== ACAD10 (Acyl-CoA dehydrogenase family member 10) in Homo sapiens [Q6JQN1] (entries 1 to 174 of 348) ==

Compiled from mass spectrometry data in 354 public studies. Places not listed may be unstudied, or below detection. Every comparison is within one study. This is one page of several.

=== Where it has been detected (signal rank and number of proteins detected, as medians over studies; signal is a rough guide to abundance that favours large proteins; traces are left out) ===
pancreatic stroma	no. 87 of 5300 (1 study)
prostate cancer organoids	no. 310 of 7100 (1 study)
kidney tubulointerstitium	no. 630 of 6800 (1 study)
exocrine pancreas parenchyma	no. 940 of 5900 (1 study)
proximal tubular epithelial cells	no. 1000 of 6400 (1 study)
lung microvascular endothelial cells	no. 1100 of 4600 (1 study)
patient-derived glioblastoma cells	no. 1100 of 4100 (1 study)
kidney cortex	no. 1200 of 4600 (2 studies, 950 to 1500)
kidney tubules	no. 1300 of 5000 (1 study)
patient-derived tumoroids	no. 1600 of 6600 (1 study)
transplanted colon organoids	no. 1500 of 4700 (1 study)
interventricular septum	no. 1600 of 5400 (1 study)
kidney	no. 1500 of 3900 (5 studies, 840 to 1800)
NUGC-4 cells	no. 1100 of 2300 (1 study)
diffuse intrinsic pontine glioma cells	no. 1500 of 3800 (1 study)
hepatocyte spheroids	no. 1400 of 3200 (3 studies, 970 to 2200)
left atrium	no. 1800 of 5300 (1 study)
renal proximal tubular epithelial cells	no. 2100 of 7500 (1 study)
HepaRG cells	no. 1200 of 2200 (2 studies, 740 to 1600)
melanoma	no. 2100 of 7300 (1 study)
ERα-CALUX cells	no. 1700 of 4700 (1 study)
right atrium	no. 1800 of 5300 (1 study)
UPMM3 cells	no. 1400 of 3200 (1 study)
colon organoids	no. 2200 of 7500 (1 study)
renal proximal tubular epithelial cells (Homo sapiens with BK polyomavirus)	no. 2200 of 7500 (1 study)
intestinal epithelial cell monolayers	no. 1900 of 5500 (1 study)
hepatocytes	no. 1700 of 4100 (7 studies, 1000 to 2500)
Caco-2 cells	no. 2000 of 6000 (2 studies, 1700 to 2300)
colorectal cancer organoids	no. 2100 of 6200 (3 studies, 1400 to 2100)
heart left ventricle	no. 2200 of 6800 (2 studies, 2000 to 2300)
enteroids	no. 2100 of 6300 (1 study)
Huh7 cells (Homo sapiens with MERS coronavirus)	no. 2200 of 6900 (1 study)
NCI-H660 cells	no. 2600 of 9500 (1 study)
colon goblet cells	no. 2200 of 6800 (1 study)
left ventricle	no. 2000 of 5600 (4 studies, 610 to 3400)
intestinal organoid monolayers (Homo sapiens with microbial community)	no. 2200 of 6300 (1 study)
valve interstitial cells	no. 2400 of 7600 (1 study)
esophagus	no. 2200 of 6000 (1 study)
SW1463 cells	no. 2700 of 8600 (1 study)
cardiac organoids	no. 2100 of 5200 (2 studies, 2000 to 2200)
LNCaP cells	no. 2300 of 6300 (5 studies, 1200 to 3800)
UPMM2 cells	no. 1600 of 3000 (1 study)
EBC-1 cells	no. 2500 of 7100 (1 study)
cardiac microtissues	no. 1600 of 2800 (1 study)
KBM-7 cells	no. 2700 of 7500 (1 study)
monocytes	no. 1600 of 2800 (1 study)
NCI-H838 cells	no. 1800 of 3100 (1 study)
iPSC-derived astrocytes	no. 2400 of 6000 (2 studies, 1800 to 3000)
monocytes (Homo sapiens with Zika virus)	no. 1700 of 2800 (1 study)
AsPC-1 cells	no. 2300 of 5300 (2 studies, 2000 to 2600)
retinal pigment epithelium	no. 2700 of 7100 (1 study)
RH36 cells	no. 2100 of 4300 (1 study)
adipocytes	no. 1800 of 3000 (1 study)
liver	no. 2200 of 4800 (16 studies, middle half 1800 to 2900)
liver spheroids	no. 2500 of 5900 (1 study)
MCF7-TR cells	no. 1800 of 3100 (1 study)
iPSC-derived macrophages	no. 3200 of 9100 (1 study)
KM12C cells	no. 2800 of 6800 (1 study)
LNCaP AI cells	no. 2800 of 6700 (1 study)
urothelial cells	no. 3000 of 7500 (1 study)
22Rv1 cells	no. 2700 of 6000 (4 studies, 1700 to 3900)
C3A cells	no. 2100 of 3400 (1 study)
urothelial cells (Homo sapiens with BK polyomavirus)	no. 3100 of 7500 (1 study)
Huh7 cells (Homo sapiens with SARS coronavirus)	no. 2900 of 6500 (1 study)
prostate tumor orthograft (Homo sapiens with Mus musculus)	no. 2000 of 3000 (1 study)
N/TERT-1 keratinocytes	no. 3000 of 6900 (1 study)
colon mucosa	no. 2400 of 4100 (2 studies, 2100 to 2600)
D283 Med cells	no. 3600 of 9600 (1 study)
bone marrow mesenchymal stromal cells	no. 2900 of 5800 (1 study)
iPSC-derived cardiomyocytes	no. 3100 of 6500 (3 studies, 1200 to 3600)
THP-1 macrophages (Homo sapiens with Vaccinia virus)	no. 3200 of 7200 (1 study)
myocardium	no. 2900 of 6000 (1 study)
jejunal enterocytes	no. 3000 of 6200 (1 study)
MEL202 R625G-DEG cells	no. 3400 of 7900 (1 study)
mesenchymal stem cells	no. 3200 of 6800 (1 study)
primary hepatocytes	no. 2900 of 5400 (2 studies, 2700 to 3100)
LP-1 cells	no. 3500 of 8100 (1 study)
Huh7 cells	no. 3400 of 7500 (6 studies, 2100 to 4400)
induced hepatocytes	no. 3000 of 5900 (1 study)
bone marrow plasma cells	no. 3100 of 5900 (1 study)
THP-1 macrophages	no. 3400 of 7100 (1 study)
RC-K8 cells	no. 3500 of 7800 (1 study)
ovarian tumor	no. 3500 of 7300 (3 studies, 2300 to 4600)
T47D cells	no. 3200 of 6200 (2 studies, 2700 to 3700)
SK-MEL-239 cells	no. 2800 of 4700 (1 study)
IMR-90 cells	no. 3800 of 8800 (1 study)
liver metastasis	no. 3500 of 7000 (1 study)
KYSE-270 cells	no. 3800 of 8300 (1 study)
HepG2 cells	no. 3500 of 7200 (13 studies, middle half 3000 to 3900)
KCNR cells	no. 3900 of 8700 (1 study)
HepAD38 cells	no. 2800 of 4400 (1 study)
H441 cells	no. 3700 of 7700 (2 studies, 2700 to 4800)
WM239A cells	no. 3600 of 7200 (1 study)
anterior lens capsule	no. 3100 of 5500 (1 study)
DAOY cells	no. 3600 of 7000 (1 study)
U-87 MG cells	no. 3800 of 7900 (2 studies, 3100 to 4400)
breast tumor	no. 2900 of 4600 (3 studies, 2100 to 3000)
KM12 cells	no. 2800 of 4300 (1 study)
embryoid bodies	no. 4200 of 9500 (1 study)
U2OS cells	no. 3700 of 7300 (4 studies, 2800 to 5000)
A549 cells (Homo sapiens with Simian adenovirus Y25 with Severe acute respiratory syndrome coronavirus 2)	no. 3400 of 6400 (1 study)
AML cells	no. 3300 of 5800 (2 studies, 2900 to 3600)
A375 cells	no. 3900 of 8100 (3 studies, 2900 to 5700)
A549 cells (Homo sapiens with Influenza A virus)	no. 4100 of 8800 (2 studies, 3200 to 4900)
lung tumor	no. 3600 of 6800 (2 studies, 2700 to 4500)
blastocyst	no. 3300 of 5800 (1 study)
SK-BR-3 cells	no. 3300 of 5600 (1 study)
cultured adipocytes	no. 3400 of 6000 (1 study)
colon	no. 2900 of 4400 (3 studies, 2200 to 3900)
peripheral blood leukemia cells	no. 3300 of 5600 (2 studies, 3300 to 3400)
MCF7 and T47D cells	no. 3800 of 7400 (1 study)
Panc 10.05 cells	no. 3300 of 5500 (1 study)
peripheral blood AML blasts	no. 3300 of 5500 (1 study)
A673 cells	no. 3600 of 6300 (1 study)
HFFF-TERT fibroblasts (Homo sapiens with human cytomegalovirus)	no. 3400 of 5800 (1 study)
Huh7 cells (Homo sapiens with Severe acute respiratory syndrome coronavirus 2)	no. 3900 of 7600 (1 study)
BE(2)-C cells	no. 3900 of 7400 (1 study)
jejunal enteroids	no. 3700 of 6700 (1 study)
jejunal mucosa	no. 3700 of 6400 (1 study)
glioblastoma cells	no. 4300 of 8700 (2 studies, 3100 to 5400)
pancreatic islets	no. 3500 of 5800 (2 studies, 2500 to 4500)
cultured cancer cells	no. 4200 of 8300 (1 study)
RCC4 cells	no. 3700 of 6300 (1 study)
A549 cells	no. 4000 of 7500 (13 studies, middle half 3400 to 4900)
pancreatic cancer cells	no. 3700 of 6300 (3 studies, 2300 to 3800)
adrenal gland	no. 3900 of 6900 (2 studies, 3600 to 4200)
naive T cells	no. 3400 of 5400 (1 study)
HEK293T cells	no. 4200 of 7800 (5 studies, 1100 to 4800)
KM12SM cells	no. 3900 of 6700 (1 study)
HCT116 cells	no. 4000 of 7000 (10 studies, middle half 3300 to 5100)
SK-N-BE(2) cells	no. 3900 of 6600 (2 studies, 3600 to 4200)
MDA-MB-231-LM2 cells	no. 3600 of 5600 (1 study)
JJN-3 cells	no. 4500 of 8400 (1 study)
MDA-MB-231 cells	no. 4200 of 7500 (2 studies, 3500 to 4900)
prostate cancer cells	no. 4500 of 8400 (2 studies, 3200 to 5700)
T-ALL cells	no. 4200 of 7500 (1 study)
COR-L24 cells	no. 4500 of 8500 (1 study)
SUM159PT cells	no. 3700 of 5600 (1 study)
cerebral organoids	no. 3800 of 6100 (1 study)
MEG-01 cells	no. 4200 of 7400 (1 study)
embryonic stem cells	no. 4400 of 8100 (4 studies, 3600 to 4800)
MCF-7 cells	no. 4400 of 7800 (7 studies, 1600 to 5100)
LS1034 cells	no. 4400 of 7900 (1 study)
memory T cells	no. 3700 of 5500 (1 study)
HT-1080 cells	no. 4600 of 8500 (2 studies, 4500 to 4700)
LS180 cells	no. 5200 of 11000 (1 study)
NCI-H929 cells	no. 4600 of 8500 (1 study)
MDA-MB-468 cells	no. 4600 of 8200 (2 studies, 3700 to 5400)
iPSC-derived cardiac cells	no. 4200 of 6800 (1 study)
MIA PaCa-2 cells	no. 4200 of 6800 (5 studies, 2300 to 4600)
PSN1 cells	no. 4800 of 8900 (1 study)
ME-1 cells	no. 3900 of 5800 (1 study)
THP-1 cells	no. 3900 of 5900 (3 studies, 1600 to 4400)
BT-549 cells	no. 4300 of 7000 (1 study)
foreskin fibroblasts	no. 4800 of 9000 (1 study)
A549-hACE2 cells	no. 4200 of 6700 (1 study)
MV4-11 cells	no. 4700 of 8400 (2 studies, 4300 to 5100)
BT-474 cells	no. 4500 of 7700 (2 studies, 3400 to 5700)
293T cells (Homo sapiens with Severe acute respiratory syndrome coronavirus 2)	no. 4500 of 7600 (1 study)
293T cells	no. 4500 of 7600 (1 study)
A549-ACE2 cells	no. 4100 of 6300 (1 study)
MCF10A cells	no. 4500 of 7500 (2 studies, 3400 to 5500)
MOLM-13 cells	no. 4500 of 7600 (2 studies, 3900 to 5100)
pancreatic tumor	no. 4500 of 7600 (1 study)
colorectal tumor	no. 4600 of 8000 (2 studies, 3900 to 5400)
iPSC-derived neurons	no. 4500 of 7500 (2 studies, 4400 to 4600)
K562 cells	no. 4600 of 7700 (4 studies, 2600 to 5400)
astrocytes (Homo sapiens with Human immunodeficiency virus 1 with Severe acute respiratory syndrome coronavirus 2)	no. 3900 of 5600 (1 study)
GAMG cells	no. 4200 of 6600 (1 study)
Merkel cell carcinoma xenograft tumor (Homo sapiens with Mus musculus)	no. 5400 of 11000 (1 study)
lymphoma cell lines	no. 5000 of 9100 (1 study)
induced pluripotent stem cells	no. 4700 of 8000 (7 studies, 1800 to 5300)
HFFF2 cells	no. 4300 of 6700 (1 study)
HFFF2 cells (Homo sapiens with Human betaherpesvirus 5)	no. 4400 of 6800 (1 study)